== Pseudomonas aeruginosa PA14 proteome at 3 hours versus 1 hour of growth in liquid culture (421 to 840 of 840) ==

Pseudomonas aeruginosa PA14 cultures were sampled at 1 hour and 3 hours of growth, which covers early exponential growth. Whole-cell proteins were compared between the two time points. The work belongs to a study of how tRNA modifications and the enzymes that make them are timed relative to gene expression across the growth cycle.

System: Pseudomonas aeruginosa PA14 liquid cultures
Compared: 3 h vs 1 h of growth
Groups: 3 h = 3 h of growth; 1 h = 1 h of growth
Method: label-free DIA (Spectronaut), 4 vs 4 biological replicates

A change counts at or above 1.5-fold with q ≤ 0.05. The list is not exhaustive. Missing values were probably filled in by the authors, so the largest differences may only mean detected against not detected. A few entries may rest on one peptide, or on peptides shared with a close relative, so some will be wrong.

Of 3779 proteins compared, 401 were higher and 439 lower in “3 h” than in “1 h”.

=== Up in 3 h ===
Putative lipoprotein (PA14_61290): 1.8x; PA14_05700: 1.8x; SecDF P1 head subdomain domain-containing protein (PA14_62430): 1.7x; 3'-phosphate/5'-hydroxy nucleic acid ligase (PA14_60650): 1.7x; Putative methyl-accepting chemotaxis transducer (PA14_67010): 1.7x; Methyltransferase domain-containing protein (PA14_68100): 1.7x; Cytokinin riboside 5'-monophosphate phosphoribohydrolase (PA14_65010): 1.7x; PA14_42380: 1.7x; PA14_10220: 1.7x; PA14_61850: 1.7x; PA14_37610: 1.7x; PA14_07280: 1.7x; PA14_05150: 1.7x; Acetylglutamate kinase (argB): 1.7x; Putative plasmid stabilisation system protein (PA14_01510): 1.7x; Uncharacterized protein (PA14_66140): 1.7x; Putative thiol oxidoreductase (PA14_56840): 1.7x; Di/tripeptide transport ATP-binding protein DppF (dppF): 1.7x; WG repeat-containing protein (PA14_16330): 1.7x; UDP-glucose 6-dehydrogenase (PA14_18300): 1.7x; DUF934 domain-containing protein (PA14_40780): 1.7x; PA14_61650: 1.7x; PA14_05070: 1.7x; PA14_57360: 1.7x; PA14_35290: 1.7x; Methionyl-tRNA formyltransferase (fmt): 1.7x; Putative integrase (PA14_15350): 1.7x.
Large ribosomal subunit protein bL27 (rpmA): 1.7x; Uncharacterized protein (PA14_52280): 1.7x; Putative Type II secretory pathway protein (PA14_66580): 1.7x; Glycine zipper domain-containing protein (PA14_00820): 1.7x; Putative transcriptional regulator, TetR family (PA14_18080): 1.7x; PA14_50550: 1.7x; PA14_52790: 1.7x; YncE family protein (PA14_42680): 1.7x; S-adenosylmethionine synthase (metK): 1.7x; Ribosome maturation factor RimM (rimM): 1.7x; PA14_52150: 1.7x; Putative transcriptional regulator, RpiR family (PA14_71780): 1.7x; DUF1820 family protein (PA14_12360): 1.7x; PA14_13430: 1.7x; PA14_27520: 1.7x; PA14_12080: 1.7x; Lipoprotein (PA14_71450): 1.7x; Phosphonates import ATP-binding protein PhnC 2 (phnC2): 1.7x; Putative transmembrane protein (PA14_61170): 1.7x; PA14_41430: 1.7x; PA14_18260: 1.7x; PA14_71740: 1.7x; PA14_52800: 1.7x; 4-hydroxybenzoate octaprenyltransferase (ubiA): 1.7x; Glutamyl-tRNA reductase (hemA): 1.7x; PA14_42850: 1.7x; PA14_51000: 1.7x.
PA14_34340: 1.7x; PA14_64450: 1.7x; NADH-quinone oxidoreductase subunit H (nuoH): 1.7x; Putative lipoprotein (PA14_16840): 1.6x; PA14_15480: 1.6x; Antitoxin SocA-like Panacea domain-containing protein (PA14_03163): 1.6x; PA14_56300: 1.6x; Putative lipoprotein (PA14_56850): 1.6x; Pyrimidine/purine nucleotide 5'-monophosphate nucleosidase (PA14_10730): 1.6x; PA14_04610: 1.6x; PA14_04110: 1.6x; PA14_47790: 1.6x; YggU family protein (PA14_05120): 1.6x; Intermembrane phospholipid transport system ATP-binding protein MlaF (PA14_57880): 1.6x; UPF0246 protein PA14_18590 (PA14_18590): 1.6x; Sulfatase N-terminal domain-containing protein (PA14_49940): 1.6x; Small ribosomal subunit protein uS19 (rpsS): 1.6x; PA14_33890: 1.6x; PA14_26130: 1.6x; Putative iron permease protein (PA14_69300): 1.6x; PA14_72560: 1.6x; PA14_22050: 1.6x; YjbQ family protein (PA14_69780): 1.6x; Glutamate--cysteine ligase (gshA): 1.6x; Putative transcriptional regulator, LysR family (PA14_01640): 1.6x; Bacteriophage T5 Orf172 DNA-binding domain-containing protein (PA14_15600): 1.6x; Putative outer membrane porin (PA14_58410): 1.6x.
Na(+)-translocating NADH-quinone reductase subunit B (nqrB): 1.6x; PA14_70080: 1.6x; Probable GTP-binding protein EngB (engB): 1.6x; GNAT family N-acetyltransferase (PA14_66150): 1.6x; PA14_15030: 1.6x; PA14_08560: 1.6x; PA14_47100: 1.6x; HTH tetR-type domain-containing protein (PA14_44540): 1.6x; DUF1329 domain-containing protein (PA14_24300): 1.6x; Glucokinase (glk): 1.6x; Transmembrane protein (PA14_40930): 1.6x; Putative chemotaxis transducer (PA14_29800): 1.6x; PA14_31650: 1.6x; Putative two-component response regulator (PA14_09690): 1.6x; Nicotinate-nucleotide--dimethylbenzimidazole phosphoribosyltransferase (cobT): 1.6x; GTP cyclohydrolase-2 (ribA): 1.6x; Putative transcriptional regulator, AraC family (PA14_34450): 1.6x; DUF721 domain-containing protein (PA14_57250): 1.6x; Putative transcriptional regulator (PA14_48830): 1.6x; Leucyl/phenylalanyl-tRNA--protein transferase (aat): 1.6x; PA14_30280: 1.6x; Putative cytochrome c (PA14_07030): 1.6x; Putative 3-methyladenine DNA glycosylase (PA14_11970): 1.6x; Kynurenine formamidase (kynB): 1.6x; Putative signal transduction histidine kinase (PA14_04660): 1.6x; PA14_16090: 1.6x; PA14_09700: 1.6x.
Phosphatidylserine decarboxylase proenzyme (psd): 1.6x; Putative zinc-binding oxidoreductase (PA14_14300): 1.6x; PA14_17370: 1.6x; PA14_66340: 1.6x; PA14_13620: 1.6x; POTRA domain-containing protein (PA14_32780): 1.6x; PA14_45680: 1.6x; Translation initiation factor IF-1 (infA): 1.6x; Probable metallopeptidase (PA14_58375): 1.6x; PA14_38250: 1.6x; PA14_27980: 1.6x; PA14_41830: 1.6x; PA14_19630: 1.6x; PA14_14440: 1.6x; PA14_72380: 1.6x; ATP synthase gamma chain (atpG): 1.6x; Small ribosomal subunit protein uS14 (rpsN): 1.6x; 4-hydroxy-tetrahydrodipicolinate reductase (dapB): 1.6x; tRNA (guanine-N(7)-)-methyltransferase (trmB): 1.6x; PA14_72630: 1.6x; Phospho-N-acetylmuramoyl-pentapeptide-transferase (mraY): 1.6x; T6SS Phospholipase effector Tle1-like catalytic domain-containing protein (PA14_37820): 1.6x; Oxygen-dependent coproporphyrinogen-III oxidase (hemF): 1.6x; PA14_17940: 1.6x; PA14_65110: 1.6x; Uncharacterized protein (PA14_52520): 1.6x; PA14_17250: 1.6x.
PA14_42790: 1.5x; PA14_13740: 1.5x; Uncharacterized protein (PA14_61960): 1.5x; dTDP-4-dehydrorhamnose reductase (PA14_11250): 1.5x; Smr domain-containing protein (PA14_42840): 1.5x; PA14_30110: 1.5x; Putative transcriptional regulator (PA14_26760): 1.5x; 3-oxoacyl-[acyl-carrier-protein] synthase 1 (fabB): 1.5x; PA14_56160: 1.5x; Putative cysteine proteases (PA14_38080): 1.5x; Phosphoenolpyruvate carboxykinase (ATP) (pckA): 1.5x; PA14_62000: 1.5x; Probable ATP-binding protein YheS (PA14_69340): 1.5x; Putative glutamine synthetase (PA14_72690): 1.5x; Lipid-A-disaccharide synthase (lpxB): 1.5x; Methionine import ATP-binding protein MetN 2 (metN2): 1.5x; 5'-nucleotidase SurE (surE): 1.5x; Small ribosomal subunit protein bS20 (rpsT): 1.5x; JmjC domain-containing protein (PA14_30100): 1.5x; PA14_14510: 1.5x; Biotin synthase (bioB): 1.5x; 3-methylmercaptopropionyl-CoA dehydrogenase (PA14_09630): 1.5x; PA14_01930: 1.5x; 23S rRNA (uracil(1939)-C(5))-methyltransferase RlmD (rlmD): 1.5x; Ribonuclease P protein component (rnpA): 1.5x; Possible recombinase (PA14_22270): 1.5x; Phosphomethylpyrimidine synthase (thiC): 1.5x.
Queuine tRNA-ribosyltransferase (tgt): 1.5x; Recombination-associated protein RdgC (rdgC): 1.5x; PA14_57650: 1.5x; PA14_50980: 1.5x; K(+)/H(+) antiporter NhaP2 (nhaP2): 1.5x; Putative toluene tolerance protein (PA14_66090): 1.5x; PA14_68860: 1.5x; Putative transcriptional regulator, LysR family (PA14_22470): 1.5x; Putative 3-hydroxyisobutyrate dehydrogenase (PA14_36270): 1.5x; PA14_00200: 1.5x; PA14_18750: 1.5x; PA14_69850: 1.5x; Peptidyl-tRNA hydrolase (pth): 1.5x; PA14_69910: 1.5x; Lipoyl synthase (lipA): 1.5x; DNA replication and repair protein RecF (recF): 1.5x; Phosphoribosyl transferase-like protein (PA14_03320): 1.5x; Phosphoheptose isomerase (gmhA): 1.5x; PA14_14940: 1.5x; Putative epimerase (PA14_70550): 1.5x; endopeptidase La (PA14_60550): 1.5x; PA14_61400: 1.5x; PA14_63070: 1.5x; PA14_52980: 1.5x; PA14_42260: 1.5x; Putative divergent polysaccharide deacetylas (PA14_67820): 1.5x; PA14_17610: 1.5x.
Ribosomal RNA small subunit methyltransferase J (rsmJ): 1.5x; 6,7-dimethyl-8-ribityllumazine synthase (ribH): 1.5x.

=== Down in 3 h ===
PA14_29020: 2.1x; Putative enoyl CoA-hydratase/isomerase family protein (PA14_19740): 2.1x; PA14_16660: 2.1x; Renalase (PA14_61600): 2.1x; Uncharacterized protein (PA14_07200): 2.1x; Macro domain-containing protein (PA14_41970): 2.1x; 7-cyano-7-deazaguanine synthase (queC): 2.1x; PA14_14990: 2.1x; PA14_00250: 2.1x; Carboxymuconolactone decarboxylase-like domain-containing protein (PA14_07355): 2.1x; PA14_06750: 2.1x; Putative HIT family protein (PA14_08420): 2x.
PA14_53420: 2x; Putative metallo-beta-lactamase superfamily protein (PA14_17570): 2x; PasA protein (PA14_25130): 2x; Probable oxidoreductase (PA14_53850): 2x; Putative hemolysin activation/secretion protein (PA14_61190): 2x; PA14_36630: 2x; HPt domain-containing protein (PA14_51480): 2x; Putative glycosyltransferase (PA14_20700): 2x; PA14_41900: 2x; Probable haloacid dehalogenase (PA14_53790): 2x; PA14_41570: 2x; PA14_38490: 2x.
PA14_09890: 2x; Oxidoreductase (PA14_11890): 2x; Dihydroorotase (pyrC): 2x; PA14_69440: 2x; Enoyl-CoA hydratase EchA19 (PA14_27360): 2x; Probable outer membrane protein (PA14_49900): 2x; Putative short-chain dehydrogenase (PA14_45430): 2x; DUF1653 domain-containing protein (PA14_25100): 2x; PA14_18650: 1.9x; Ribosome-recycling factor (frr): 1.9x; PA14_68850: 1.9x; Glycine cleavage system transcriptional repressor (PA14_06310): 1.9x.
Putative short chain dehydrogenase (PA14_11130): 1.9x; PA14_70140: 1.9x; Putative universal stress protein (PA14_27450): 1.9x; DUF934 domain-containing protein (PA14_10560): 1.9x; PA14_06810: 1.9x; Transaldolase (tal): 1.9x; Putative pterin-4-alpha-carbinolamine dehydratase (PA14_53000): 1.9x; Putative Sco1/SenC family protein (PA14_01390): 1.9x; Urease subunit beta (ureB): 1.9x; PA14_68330: 1.9x; PA14_22710: 1.9x; DUF1993 domain-containing protein (PA14_00670): 1.9x.
PA14_14100: 1.9x; Putative siderophore-interacting protein (PA14_38220): 1.9x; TraR/DksA family transcriptional regulator (PA14_60560): 1.9x; Filamentous haemagglutinin FhaB/tRNA nuclease CdiA-like TPS domain-containing protein (PA14_61200): 1.9x; PA14_09520: 1.9x; PA14_09195: 1.9x; Putative aldehyde dehydrogenase (PA14_11810): 1.9x; Integration host factor subunit alpha (ihfA): 1.9x; Putative transmembrane protein (PA14_34330): 1.9x; Putative acetolactate synthase large subunit (PA14_09820): 1.9x; PA14_22830: 1.9x; PA14_39780: 1.9x.
Putative ntibiotic biosynthesis monooxygenase (PA14_38020): 1.9x; P-type Cu(2+) transporter (PA14_13170): 1.8x; Methyltransferase type 11 domain-containing protein (PA14_07260): 1.8x; Putative methyl-accepting chemotaxis transducer (PA14_30820): 1.8x; Beta-ketoacyl-[acyl-carrier-protein] synthase III (fabH): 1.8x; PA14_29280: 1.8x; Putative carboxyvinyl-carboxyphosphonate phosphorylmutase (PA14_16740): 1.8x; Putative long-chain acyl-CoA thioester hydrolase (PA14_70930): 1.8x; CRISPR-associated endonuclease Cas6/Csy4 (cas6f): 1.8x; Putative peptidase or cellulase (PA14_19350): 1.8x; Putative anti-anti-sigma factor (PA14_27950): 1.8x; Saccharopine dehydrogenase NADP binding domain-containing protein (PA14_56730): 1.8x.
PA14_56690: 1.8x; PA14_62900: 1.8x; START domain-containing protein (PA14_44080): 1.8x; Putative acyl-CoA dehydrogenase (PA14_31580): 1.8x; PA14_34810: 1.8x; Putative transcriptional regulator, AraC family (PA14_30620): 1.8x; D-aminoacyl-tRNA deacylase (dtd): 1.8x; PA14_51290: 1.8x; AB hydrolase-1 domain-containing protein (PA14_28350): 1.8x; PA14_06720: 1.8x; Putative acetyltransferase (PA14_31660): 1.8x; PA14_66820: 1.8x.
DUF190 domain-containing protein (PA14_56970): 1.8x; DUF155 domain-containing protein (PA14_63130): 1.8x; PA14_53950: 1.8x; PA14_46950: 1.8x; PA14_01600: 1.8x; PA14_58630: 1.8x; Probable amidase (PA14_55200): 1.8x; PA14_30970: 1.8x; PA14_38480: 1.8x; Putative lipoprotein (PA14_16560): 1.8x; PA14_33040: 1.7x; PA14_39280: 1.7x.
PA14_09150: 1.7x; YCII-related domain-containing protein (PA14_46770): 1.7x; Acyl-CoA dehydrogenase (PA14_56550): 1.7x; HutD family protein (PA14_67410): 1.7x; Putative transcriptional regulator, TetR family (PA14_35210): 1.7x; Small-conductance mechanosensitive channel (PA14_69330): 1.7x; Putative acyl-CoA transferase (PA14_05820): 1.7x; Putative lipoprotein (PA14_16640): 1.7x; PA14_69090: 1.7x; Putative phosphate transport regulator (PA14_68800): 1.7x; PA14_43620: 1.7x; PA14_57960: 1.7x.
Putativ isomerase (PA14_20960): 1.7x; Pyochelin synthetase PchE (pchE): 1.7x; Putative lipoprotein (PA14_25820): 1.7x; PhnB-like domain-containing protein (PA14_61410): 1.7x; DUF924 domain-containing protein (PA14_67470): 1.7x; PA14_66840: 1.7x; Lipoprotein (PA14_46520): 1.7x; Polyphosphate kinase-2-related domain-containing protein (PA14_19410): 1.7x; PA14_23980: 1.7x; Putative nucleoside 2-deoxyribosyltransferase (PA14_01780): 1.7x; Putative O-methyltransferase (PA14_48780): 1.7x; PA14_38440: 1.7x.
PA14_22570: 1.7x; PA14_67740: 1.7x; Putative two-component response regulator (PA14_30830): 1.7x; Putative regulatory protein (PA14_34820): 1.7x; Putative Tfp pilus assembly protein FimV (PA14_20860): 1.7x; PA14_48040: 1.7x; PA14_51930: 1.7x; Putative lipoprotein (PA14_63340): 1.7x; Putative O-Methyltransferase (PA14_40430): 1.7x; PA14_16690: 1.7x; Exo-alpha-sialidase (PA14_46750): 1.7x; PA14_68500: 1.7x.
Pyochelin synthetase PchF (pchF): 1.7x; Hydroxyacylglutathione hydrolase (PA14_41080): 1.7x; Putative transcriptional regulator, IclR family (PA14_38500): 1.7x; PA14_33010: 1.7x; PA14_20200: 1.6x; Probable medium-chain acyl-CoA ligase (PA14_13110): 1.6x; C-type lysozyme inhibitor domain-containing protein (PA14_53040): 1.6x; Putative transcriptional regulator (PA14_26570): 1.6x; Aldehyde dehydrogenase (PA14_04810): 1.6x; Putative 3-hydroxyisobutyrate dehydrogenase (PA14_44120): 1.6x; PA14_22980: 1.6x; PA14_32985: 1.6x.
PA14_20580: 1.6x; PA14_63150: 1.6x; Putative transmembrane protein (PA14_19310): 1.6x; Putative ADP-ribose pyrophosphatase (PA14_64930): 1.6x; PA14_54220: 1.6x; Uncharacterized protein (PA14_27675): 1.6x; Putative GAF domain-containing protein (PA14_27570): 1.6x; Large ribosomal subunit protein bL12 (rplL): 1.6x; PA14_05840: 1.6x; PA14_27370: 1.6x; AMP nucleosidase (PA14_17550): 1.6x; PA14_37830: 1.6x.
Putative 4-hydroxy-4-methyl-2-oxoglutarate aldolase (PA14_41640): 1.6x; PA14_30650: 1.6x; PA14_58060: 1.6x; PA14_69810: 1.6x; 4-vinyl reductase 4VR domain-containing protein (PA14_71250): 1.6x; PA14_44420: 1.6x; Putative short chain dehydrogenase (PA14_72840): 1.6x; PA14_08160: 1.6x; PA14_25400: 1.6x; Putative lipoprotein (PA14_24880): 1.6x; cyclic-guanylate-specific phosphodiesterase (PA14_42220): 1.6x; DUF218 domain-containing protein (PA14_37780): 1.6x.
Putative tolQ-type transport protein (PA14_25490): 1.6x; PA14_38700: 1.6x; PA14_66440: 1.6x; PA14_42700: 1.6x; PA14_24010: 1.6x; Putative hydro-lyase PA14_37210 (PA14_37210): 1.6x; FtsK domain-containing protein (PA14_59940): 1.6x; Putative nucleotidyltransferase (PA14_07790): 1.6x; S-adenosylmethionine decarboxylase proenzyme (speH): 1.6x; Amidohydrolase 3 domain-containing protein (PA14_32950): 1.6x; histidine kinase (PA14_24340): 1.6x; Possible acyl-CoA dehydrogenase (PA14_12450): 1.6x.
Ribosomal protein S6 modification enzyme (PA14_39390): 1.6x; PA14_68210: 1.6x; Putative sensor histidine kinase/response regulator (PA14_20780): 1.6x; PA14_69260: 1.6x; PA14_48740: 1.6x; Glutathione peroxidase (PA14_47550): 1.6x; Pyrroloquinoline quinone biosynthesis protein PqqE (PA14_06580): 1.6x; PA14_36710: 1.6x; PA14_35520: 1.6x; NAD(P) transhydrogenase subunit alpha part 1 (PA14_02450): 1.6x; PA14_64090: 1.6x; PA14_09490: 1.6x.
Putative oxidoreductase, zinc-binding (PA14_69110): 1.6x; PA14_09290: 1.5x; PA14_41870: 1.5x; PA14_36810: 1.5x; DUF4845 domain-containing protein (PA14_54340): 1.5x; PA14_02190: 1.5x; PA14_01620: 1.5x; Cardiolipin synthase A (clsA): 1.5x; PA14_62810: 1.5x; Possible short-chain dehydrogenase (PA14_12680): 1.5x; Pyochelin synthase PchD (pchD): 1.5x; Activator of Hsp90 ATPase homologue 1/2-like C-terminal domain-containing protein (PA14_53810): 1.5x.
DUF1329 domain-containing protein (PA14_13140): 1.5x; PA14_51710: 1.5x; NRDE family protein (PA14_04430): 1.5x; PA14_05330: 1.5x; Putative short-chain fatty acid transporter (PA14_38610): 1.5x; Gamma-butyrobetaine hydroxylase-like N-terminal domain-containing protein (PA14_66800): 1.5x; PA14_36580: 1.5x; PA14_21310: 1.5x; PA14_00640: 1.5x; PA14_62630: 1.5x; PA14_01720: 1.5x; Bifunctional protein PyrR (pyrR): 1.5x.
PhnB-like domain-containing protein (PA14_28960): 1.5x; Putative tRNA synthase (PA14_34850): 1.5x; PA14_54690: 1.5x; Putative glutathione S-transferase (PA14_14170): 1.5x; DUF2218 domain-containing protein (PA14_11010): 1.5x; PA14_71990: 1.5x; Probable chorismate pyruvate-lyase (ubiC): 1.5x; PA14_57100: 1.5x; Probable cold-shock protein (PA14_49410): 1.5x; PA14_02590: 1.5x; PA14_36740: 1.5x; PA14_06530: 1.5x.
Putative dienelactone hydrolase family protein (PA14_43840): 1.5x.